Ndufb10 (NADH dehydrogenase [ubiquinone] 1 beta subcomplex subunit 10) in Mus musculus (entries 1 to 247 of 495)

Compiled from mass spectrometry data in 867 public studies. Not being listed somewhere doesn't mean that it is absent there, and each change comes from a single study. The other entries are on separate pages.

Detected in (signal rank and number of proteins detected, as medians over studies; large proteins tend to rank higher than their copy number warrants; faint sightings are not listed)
  left ventricle: rank 140 of 4700 (6 studies, 82 to 430)
  right ventricle: rank 170 of 4800 (4 studies, 130 to 460)
  stomach: rank 220 of 7700 (3 studies, 210 to 810)
  brain endothelial cells: rank 200 of 4900 (4 studies, 150 to 370)
  adipose tissue: rank 230 of 6500 (1 study)
  frontal cortex: rank 190 of 4200 (3 studies, 120 to 520)
  heart: rank 170 of 3300 (39 studies, middle half 140 to 200)
  cardiomyocytes: rank 120 of 1600 (4 studies, 110 to 190)
  brown adipose tissue: rank 200 of 3800 (12 studies, middle half 160 to 300)
  gastric epithelial cells: rank 220 of 4400 (1 study)
  Purkinje cells: rank 170 of 2600 (1 study)
  heart left ventricle: rank 180 of 2500 (8 studies, middle half 140 to 270)
  intestinal epithelial cells: rank 320 of 7300 (1 study)
  skeletal muscle fibers: rank 150 of 1500 (3 studies, 150 to 200)
  left atrium: rank 300 of 5300 (2 studies, 240 to 360)
  diaphragm: rank 330 of 6100 (1 study)
  extensor digitorum longus muscle: rank 250 of 3400 (2 studies, 150 to 350)
  kidney tubules: rank 340 of 6100 (2 studies)
  heart infarct border zone: rank 240 of 2900 (1 study)
  soleus muscle: rank 240 of 2700 (9 studies, middle half 210 to 270)
  skeletal muscle: rank 240 of 2800 (17 studies, middle half 230 to 350)
  large intestine: rank 390 of 7300 (1 study)
  quadriceps muscle: rank 260 of 3100 (3 studies, 170 to 260)
  primary hepatocytes: rank 330 of 4900 (2 studies, 240 to 420)
  muscle-tendon junction: rank 280 of 3400 (1 study)
  hippocampal CA pyramidal cell layer: rank 290 of 3800 (1 study)
  right atrium: rank 360 of 5500 (2 studies, 290 to 430)
  forebrain excitatory neurons: rank 330 of 4700 (1 study)
  gastrocnemius muscle: rank 240 of 2300 (8 studies, middle half 220 to 300)
  corpus callosum: rank 370 of 5100 (2 studies, 360 to 380)
  brainstem: rank 390 of 5000 (2 studies, 350 to 430)
  glomerulus: rank 370 of 4200 (5 studies, 160 to 1600)
  dentate gyrus: rank 360 of 3800 (2 studies, 310 to 410)
  astrocytes: rank 480 of 6800 (2 studies, 210 to 740)
  muscle: rank 340 of 3500 (3 studies, 340 to 470)
  small intestine epithelium: rank 390 of 4200 (2 studies, 380 to 400)
  olfactory bulb: rank 370 of 3600 (3 studies, 110 to 800)
  dentate gyrus granule cell layer: rank 380 of 3700 (1 study)
  circle of Willis: rank 390 of 4000 (1 study)
  hepatocytes: rank 450 of 5300 (4 studies, 390 to 2100)
  plantaris muscle: rank 110 of 300 (1 study)
  flexor digitorum brevis muscle: rank 260 of 1700 (1 study)
  subcutaneous white adipose tissue: rank 510 of 6100 (3 studies, 480 to 770)
  tibialis anterior muscle: rank 290 of 1900 (4 studies, 150 to 390)
  striatum: rank 450 of 4600 (10 studies, middle half 290 to 610)
  intestine: rank 520 of 6000 (4 studies, 270 to 1000)
  kidney: rank 470 of 4800 (28 studies, middle half 360 to 590)
  ventral tegmental area: rank 390 of 3200 (1 study)
  hippocampus: rank 440 of 4100 (46 studies, middle half 340 to 650)
  gonadal adipose tissue: rank 540 of 6400 (1 study)
  renal proximal tubule cells: rank 310 of 2000 (1 study)
  small intestine: rank 540 of 6000 (2 studies, 340 to 740)
  cerebellum: rank 420 of 3500 (12 studies, middle half 330 to 730)
  motor cortex: rank 320 of 2100 (1 study)
  triceps brachii muscle: rank 320 of 2000 (1 study)
  spinal cord: rank 420 of 3300 (6 studies, 200 to 1300)
  brain: rank 490 of 4400 (46 studies, middle half 300 to 730)
  intestinal organoids: rank 500 of 4600 (3 studies, 390 to 1200)
  tendon: rank 460 of 3600 (1 study)
  pancreatic islets: rank 590 of 5900 (5 studies, 240 to 1100)
  hypothalamus: rank 480 of 3900 (9 studies, middle half 410 to 930)
  colon epithelium (Mus musculus with Citrobacter rodentium): rank 620 of 6300 (1 study)
  thalamus: rank 570 of 5200 (2 studies, 380 to 760)
  liver-recruited macrophages: rank 550 of 4600 (1 study)
  dorsal root ganglion: rank 740 of 7900 (3 studies, 520 to 780)
  aortic root: rank 410 of 2400 (1 study)
  pancreatic cancer organoids: rank 600 of 5100 (1 study)
  mixed forebrain culture: rank 490 of 3300 (1 study)
  prefrontal cortex: rank 640 of 5600 (4 studies, 380 to 680)
  pancreas: rank 720 of 7000 (3 studies, 710 to 810)
  cortical cultures (Mus musculus with Human alphaherpesvirus 1): rank 550 of 4100 (1 study)
  neural retina: rank 700 of 6200 (2 studies, 340 to 1100)
  cerebral cortex: rank 600 of 4500 (15 studies, middle half 410 to 820)
  intestinal crypts: rank 550 of 3800 (2 studies, 460 to 630)
  bone marrow inflammatory monocytes: rank 750 of 6700 (1 study)
  medial forebrain bundle: rank 360 of 1500 (1 study)
  J774A.1 cells: rank 760 of 5900 (1 study)
  caudate putamen: rank 380 of 1500 (1 study)
  ventral mesencephalon: rank 380 of 1500 (1 study)
  jejunum: rank 680 of 4500 (4 studies, 610 to 1200)
  superior mesenteric artery: rank 500 of 2400 (1 study)
  liver: rank 680 of 4500 (94 studies, middle half 530 to 940)
  colon enterocytes: rank 400 of 1500 (1 study)
  peritoneal macrophages: rank 860 of 6800 (1 study)
  Hoxb8-derived macrophages: rank 750 of 5100 (2 studies, 420 to 1100)
  cortex: rank 540 of 2500 (5 studies, 210 to 1300)
  cortical cultures: rank 550 of 2700 (2 studies, 540 to 560)
  nucleus accumbens: rank 440 of 1700 (4 studies, 360 to 2300)
  hippocampal neurons: rank 920 of 7300 (2 studies, 370 to 1500)
  embryonic heart ventricle: rank 240 of 500 (1 study)
  cone photoreceptors: rank 360 of 1100 (1 study)
  osteoclasts: rank 630 of 3400 (1 study)
  embryonic cerebral cortex: rank 850 of 6200 (2 studies, 840 to 860)
  medial prefrontal cortex: rank 540 of 2400 (1 study)
  thoracic aorta: rank 980 of 7900 (1 study)
  hematopoietic progenitor cells: rank 890 of 6600 (1 study)
  kidney cortex: rank 460 of 1700 (2 studies, 400 to 520)
  sperm: rank 720 of 4200 (3 studies, 540 to 730)
  submandibular gland: rank 690 of 3900 (1 study)
  gonadal white adipocytes: rank 980 of 7600 (1 study)
  Hoxb8-FL cells: rank 580 of 2600 (1 study)
  microglia: rank 890 of 6100 (8 studies, middle half 810 to 980)
  colon absorptive progenitor cells: rank 470 of 1600 (1 study)
  splenic red pulp macrophages: rank 930 of 6400 (1 study)
  kidney glomerulus: rank 1100 of 8800 (1 study)
  ileum: rank 720 of 3800 (2 studies, 280 to 1200)
  retina: rank 650 of 3100 (15 studies, middle half 540 to 760)
  cardiac outflow tract: rank 940 of 6200 (1 study)
  distal colon: rank 920 of 6000 (1 study)
  mesangial cells: rank 700 of 3500 (1 study)
  prostate: rank 670 of 3100 (2 studies, 540 to 790)
  cecum: rank 780 of 4200 (1 study)
  calvarial osteoblasts: rank 840 of 4800 (1 study)
  cortical neurons: rank 840 of 4900 (9 studies, middle half 770 to 1500)
  neuroblastoma tumor: rank 1100 of 8200 (2 studies, 580 to 1600)
  pelvis: rank 950 of 6100 (1 study)
  proximal colon: rank 940 of 5900 (1 study)
  round spermatids: rank 960 of 6100 (2 studies, 640 to 1300)
  thymus: rank 1100 of 7800 (3 studies, 920 to 1700)
  hematopoietic stem cells: rank 880 of 5100 (2 studies, 450 to 1300)
  aorta: rank 780 of 4000 (4 studies, 530 to 2900)
  cultured hippocampal neurons: rank 820 of 4400 (1 study)
  γδT17 cells: rank 970 of 6100 (1 study)
  C2C12 myotubes: rank 760 of 3700 (4 studies, 210 to 1100)
  primary myoblasts: rank 900 of 5000 (2 studies, 840 to 960)
  epididymal white adipose tissue: rank 890 of 4800 (5 studies, 710 to 1600)
  Hoxb8 progenitor cells: rank 880 of 4800 (1 study)
  primary neurons: rank 920 of 5000 (2 studies, 500 to 1300)
  hepatoma cells: rank 1200 of 8600 (1 study)
  rectus femoris muscle: rank 680 of 2700 (1 study)
  paw skin: rank 1100 of 6900 (2 studies)
  small mesenteric artery: rank 440 of 1100 (1 study)
  colon epithelial cells: rank 910 of 4700 (5 studies, 330 to 1600)
  germinal vesicle oocytes: rank 820 of 3800 (2 studies, 780 to 860)
  colon: rank 790 of 3400 (11 studies, middle half 720 to 990)
  Renca cells: rank 410 of 920 (1 study)
  KP-1 cells: rank 830 of 3600 (1 study)
  preCFU-E bone marrow progenitors: rank 920 of 4400 (1 study)
  cultured microglia: rank 1200 of 7000 (1 study)
  immortalized bone marrow-derived macrophages: rank 830 of 3500 (3 studies, 720 to 1100)
  mast cells: rank 1200 of 6600 (1 study)
  forearm bone: rank 1200 of 6400 (1 study)
  colon crypt stem cells: rank 580 of 1600 (1 study)
  spleen: rank 1200 of 6600 (11 studies, middle half 960 to 1800)
  aortic arch: rank 650 of 1900 (2 studies, 430 to 870)
  MIN6 cells: rank 1100 of 5600 (2 studies, 960 to 1200)
  cortical GFP-negative cells: rank 920 of 3900 (2 studies, 820 to 1000)
  femur: rank 910 of 3700 (2 studies, 660 to 1200)
  back skin: rank 900 of 3600 (1 study)
  CD4+ T cells: rank 1200 of 6100 (9 studies, middle half 1100 to 1300)
  KPK cells: rank 900 of 3700 (1 study)
  sciatic nerve: rank 1200 of 6400 (5 studies, 950 to 1600)
  muscle satellite cells: rank 780 of 2700 (1 study)
  LSK hematopoietic stem and progenitor cells: rank 580 of 1500 (1 study)
  Pfa1 cells: rank 960 of 4100 (1 study)
  cortico-hippocampal neurons: rank 940 of 3800 (1 study)
  NCU10K cells: rank 910 of 3600 (1 study)
  macrophages: rank 1100 of 5500 (2 studies, 650 to 1600)
  hippocampal slice culture: rank 640 of 1800 (1 study)
  GT1-7 cells: rank 940 of 3700 (1 study)
  late 1-cell embryo: rank 1100 of 5200 (2 studies, 740 to 1500)
  Hoxb8-derived neutrophils: rank 970 of 3900 (1 study)
  MII oocytes: rank 950 of 3800 (4 studies, 410 to 1600)
  subcutaneous adipose tissue: rank 1200 of 6200 (2 studies, 950 to 1500)
  middle cerebral artery: rank 510 of 1100 (1 study)
  Neuro-2a cells: rank 1200 of 5200 (4 studies, 1100 to 1400)
  Y1 cells: rank 940 of 3400 (1 study)
  forepaw: rank 960 of 3500 (1 study)
  BV-2 cells: rank 1300 of 6100 (4 studies, 710 to 2400)
  CD8+ T cells: rank 1300 of 6500 (14 studies, middle half 950 to 1900)
  sublingual gland: rank 1000 of 3900 (1 study)
  full-grown oocytes: rank 950 of 3200 (2 studies, 760 to 1100)
  fibroblasts: rank 1300 of 6400 (2 studies, 1200 to 1500)
  kidney abscess (Mus musculus with Staphylococcus aureus): rank 770 of 2100 (1 study)
  glomeruli: rank 1700 of 9700 (1 study)
  TtT/GF cells: rank 750 of 2000 (1 study)
  lung: rank 1200 of 5400 (20 studies, middle half 980 to 1600)
  trachea: rank 610 of 1300 (1 study)
  marginal zone B cells: rank 1200 of 4900 (1 study)
  splenic marginal zone B cells: rank 1200 of 4900 (1 study)
  neural stem cells: rank 1000 of 3600 (4 studies, 600 to 1200)
  pancreatic cancer cells: rank 1500 of 7100 (1 study)
  activated B cells: rank 1500 of 7800 (2 studies, 1300 to 1800)
  late 2-cell embryo: rank 1300 of 5200 (2 studies, 760 to 1700)
  visceral adipose tissue: rank 1400 of 6300 (2 studies, 1000 to 1800)
  spinal cord stem cell cultures: rank 1200 of 4900 (1 study)
  glomerular endothelial cells: rank 1100 of 4000 (1 study)
  preMegE bone marrow progenitors: rank 1200 of 4200 (1 study)
  podocytes: rank 1300 of 5500 (2 studies, 780 to 1800)
  abscess interface (Mus musculus with Staphylococcus aureus): rank 830 of 2200 (1 study)
  colon secretory progenitor cells: rank 600 of 1100 (1 study)
  muscle stem cells: rank 1400 of 5900 (2 studies, 1200 to 1500)
  suprachiasmatic nucleus: rank 690 of 1500 (1 study)
  bEnd.3 cells: rank 1300 of 5300 (2 studies, 1200 to 1400)
  fetal liver HSPCs: rank 1100 of 3800 (1 study)
  embryonic fibroblasts: rank 1300 of 5300 (24 studies, middle half 1000 to 2100)
  blood progenitor cells: rank 1700 of 8300 (1 study)
  cortical neurons (Mus musculus with West Nile virus): rank 1300 of 4800 (1 study)
  forebrain: rank 1300 of 4700 (2 studies, 1100 to 1500)
  small cell lung cancer cells: rank 1400 of 5700 (1 study)
  back skin dermis: rank 800 of 1900 (1 study)
  pulmonary artery smooth muscle cells: rank 890 of 2200 (1 study)
  spermatogonia: rank 1500 of 5900 (2 studies, 1300 to 1600)
  kidney (Mus musculus with Mouse kidney parvovirus): rank 870 of 2100 (1 study)
  pancreatic epithelial cells: rank 1400 of 5400 (1 study)
  blastocyst: rank 1300 of 4400 (3 studies, 860 to 2300)
  bone marrow pro/pre-B cells: rank 1200 of 4200 (1 study)
  spinal cord macrophages: rank 1800 of 8400 (1 study)
  hippocampal graft (Homo sapiens with Mus musculus): rank 1700 of 7600 (1 study)
  ileum (Mus musculus with Schistosoma mansoni): rank 640 of 1100 (1 study)
  ear dermis: rank 870 of 2000 (1 study)
  metaphase II oocytes: rank 800 of 1600 (1 study)
  spleen B cells: rank 1500 of 5900 (2 studies, 1200 to 1800)
  1-cell embryo: rank 910 of 2000 (2 studies, 870 to 950)
  cancer-associated fibroblasts: rank 1500 of 5500 (1 study)
  skin: rank 1000 of 2600 (4 studies, 590 to 1600)
  leukemia stem cells: rank 1600 of 6100 (2 studies, 1100 to 2100)
  E0771 cells: rank 1600 of 6000 (1 study)
  3T3-L1 adipocytes: rank 1100 of 3000 (1 study)
  B cells: rank 1600 of 6000 (3 studies, 710 to 3400)
  bone marrow-derived macrophages: rank 1400 of 4300 (12 studies, middle half 1200 to 1800)
  cortical projection neurons: rank 810 of 1400 (1 study)
  pre-B cells: rank 1200 of 3000 (2 studies, 1000 to 1300)
  peritoneal mast cells: rank 1500 of 4700 (1 study)
  immortalized macrophages: rank 1500 of 4900 (1 study)
  RAW264.7 cells: rank 1500 of 4900 (5 studies, 510 to 2000)
  lung tumor: rank 1500 of 5000 (2 studies, 1500 to 1600)
  rod photoreceptors: rank 710 of 1100 (1 study)
  oocytes: rank 990 of 2000 (7 studies, 560 to 2100)
  lacrimal gland: rank 840 of 1500 (1 study)
  naive CD4+ T cells: rank 1100 of 2300 (2 studies, 750 to 1400)
  2-cell embryo: rank 950 of 1800 (2 studies, 920 to 970)
  Paneth cells: rank 1500 of 4600 (1 study)
  calvaria: rank 1500 of 4600 (1 study)
  peritoneal exudate cells: rank 1500 of 4700 (1 study)
  bone marrow: rank 1500 of 4400 (4 studies, 1200 to 1700)
  iKras PDAC cells: rank 1600 of 5100 (1 study)
  alveolar macrophages: rank 1400 of 4000 (1 study)
  oocytes and preimplantation embryos: rank 1100 of 2600 (1 study)
  BMA3.1A7 cells: rank 1700 of 5500 (1 study)
  bone marrow monocytes: rank 1400 of 4100 (1 study)
  lung adenocarcinoma cells: rank 1700 of 5500 (1 study)
  Th17 cells: rank 1300 of 3100 (1 study)
  MEF cells: rank 1600 of 5100 (1 study)
  4-cell embryo: rank 1400 of 3600 (2 studies, 940 to 1800)
  lung fibroblasts: rank 1900 of 7100 (1 study)
  testis: rank 1700 of 5200 (9 studies, middle half 1200 to 1900)